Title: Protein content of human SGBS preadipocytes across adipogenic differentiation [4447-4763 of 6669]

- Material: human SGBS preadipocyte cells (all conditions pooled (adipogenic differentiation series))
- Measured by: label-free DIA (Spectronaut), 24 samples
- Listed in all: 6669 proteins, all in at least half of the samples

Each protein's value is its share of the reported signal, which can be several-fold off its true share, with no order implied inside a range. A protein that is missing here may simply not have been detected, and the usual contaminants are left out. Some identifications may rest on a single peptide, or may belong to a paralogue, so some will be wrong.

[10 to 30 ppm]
- AAAS
- ACBD6
- ACYP1
- ADPRH
- AGFG2
- AKAP1
- AKT1
- ALG12
- ANKLE2
- ANTXR2
- AP1M2
- ARFGEF2
- ARID1B
- ATE1
- ATG4A
- ATP1B1
- ATXN2
- AVEN
- AXL
- B4GALT4
- BCKDK
- BIRC2
- BOK
- BRCC3
- BSDC1
- C2CD2
- CCDC127
- CCDC86
- CCM2
- CD320
- CD82
- CDC37L1
- CFD
- CHI3L2
- CHPF2
- CLP1
- CLYBL
- CMAS
- CMTM4
- CPS1
- CRADD
- CRNKL1
- CRYBG1
- CTCF
- CTNNBL1
- CUL7
- CYGB
- CYLD
- CYP2U1
- DAGLB
- DCLK1
- DCP1A
- DDX27
- DDX54
- DEGS1
- DHX30
- DHX36
- DIS3L2
- DKK1
- DMXL1
- DNAJB9
- DNAJC5
- DNTTIP2
- DRAP1
- EEF2K
- EIF1AD
- ELP2
- EMG1
- ENSG00000262304
- ERBIN
- ERCC2
- ERG28
- ERLIN1
- EXOG
- FAM120C
- FAM210A
- FAS
- FBXL15
- FBXO17
- FHIT
- FKBP15
- FMNL3
- FNBP4
- FRYL
- FTSJ1
- FTSJ3
- GCHFR
- GEMIN4
- GGT5
- GJA1
- GLYCTK
- GPC4
- GRIPAP1
- GTF2B
- H3C1
- HDAC1
- HEMK2
- HLCS
- HPF1
- HPS6
- HSD17B11
- HSF1
- IER3IP1
- IFI16
- IGFBP4
- IL17RA
- INPP1
- INSR
- INTS5
- IRF3
- IRS2
- JUNB
- KIF1C
- KLB
- KSR1
- LIMD1
- LMF2
- LRCH3
- LRP1B
- LSAMP
- LTV1
- MAD2L1
- MAEA
- MAGED2
- MAN1A1
- MAP3K2
- MAP7D3
- MAPKAPK3
- MATN2
- MCMBP
- MDN1
- MFAP1
- MKNK2
- MMP15
- MOCS1
- MOCS3
- MROH1
- MRPS18A
- MRPS24
- MSH6
- MTFR1L
- MTMR3
- MYEF2
- MYO18A
- MZT2B/MZT2A
- NACC1
- NAT9
- NCAPH
- NEGR1
- NEK6
- NF1
- NGLY1
- NKRF
- NOP14
- NOP16
- NOTCH3
- NRP2
- NSMCE1
- NSUN5
- NTM
- NUDT11
- NUP37
- OLFML3
- OSBPL11
- OSBPL1A
- OSBPL5
- OTUD4
- P2RX4
- PAK1
- PAK4
- PARG
- PATL1
- PCDHGC3
- PDS5A
- PFKFB1
- PHKB
- PI4KB
- PIGG
- PIK3R4
- PITPNC1
- PKN1
- PLAC9
- PLEKHF1
- PLPP1
- PLSCR3
- POLD1
- POLR1G
- POLR2G
- POLR3A
- POLR3H
- PPFIA1
- PPP6R1
- PPP6R2
- PRMT3
- PRPS2
- PRXL2B
- PSIP1
- PTEN
- PTPN6
- PTTG1IP
- PUM3
- PWP2
- PYROXD2
- QRICH1
- R3HCC1
- RAB20
- RB1CC1
- REPS1
- RFT1
- RHOC
- RIF1
- RIOX2
- RMDN2
- RND3
- RNF11
- RNF14
- RNF181
- RNF214
- RNF25
- RNF31
- RPIA
- RPL26L1
- RPP25L
- RRM2B
- RSPRY1
- RTF1
- RUFY2
- SAAL1
- SARM1
- SBF1
- SBF2
- SCLY
- SEMA3C
- SH2D4A
- SIK2
- SIK3
- SLC2A13
- SLC33A1
- SLC41A1/SLC41A3
- SLK
- SLMAP
- SMAP1
- SMARCA2
- SMARCC1
- SMC3
- SMNDC1
- SMPD4
- SNAPIN
- SNX15
- SOD3
- SPRY4
- SPTB
- SPTLC2
- SRGAP1
- SRGAP2
- SSBP2
- STEEP1
- STK4
- SUGCT
- SYMPK
- SZRD1
- TAF9/TAF9B
- TAOK1
- TBL3
- TCP11L1
- TENM4
- TEP1
- TFB1M
- THOC1
- THOC7
- THUMPD3
- TMED3
- TMED8
- TMEM106B
- TMEM11
- TMEM179B
- TMEM59
- TNFAIP8L3
- TNIP1
- TPBG
- TRAPPC9
- TRHDE
- TRIO
- TSPYL5
- UBAP1
- UBXN4
- UEVLD
- UPRT
- USP13
- USP4
- UTP15
- UTP20
- UTP3
- VAV2
- VLDLR
- VPS41
- VPS51
- WDR3
- WDR4
- WDR55
- WDR70
- WDR81
- WIPI2
- WNT5A
- WWC2
- XRCC4
- XRN1
- XXYLT1
- XYLB
- YIPF1
- YIPF3
- YRDC
- ZC2HC1A
- ZFAND1
- ZFYVE1
- ZFYVE16
- ZMPSTE24